## THF1 – Protein THYLAKOID FORMATION1, chloroplastic, Oryza sativa

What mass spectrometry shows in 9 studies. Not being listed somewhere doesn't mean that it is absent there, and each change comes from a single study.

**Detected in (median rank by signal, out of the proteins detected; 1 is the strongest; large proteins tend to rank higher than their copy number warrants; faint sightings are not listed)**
seedling	no. 420 of 4200 (1 study)
leaf	no. 600 of 4500 (6 studies, 100 to 1300)
shoot (Oryza sativa with Rhizoctonia solani)	no. 970 of 4300 (1 study)
shoot	no. 1000 of 4300 (1 study)
seed	no. 3900 of 6000 (1 study)

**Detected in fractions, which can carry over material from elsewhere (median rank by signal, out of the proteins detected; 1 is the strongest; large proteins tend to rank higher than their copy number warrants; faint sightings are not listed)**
shoot, extracellular vesicles	no. 1100 of 3900 (1 study)

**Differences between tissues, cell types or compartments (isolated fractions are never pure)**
seed vs leaf — Oryza sativa — 1.6× higher (n=3)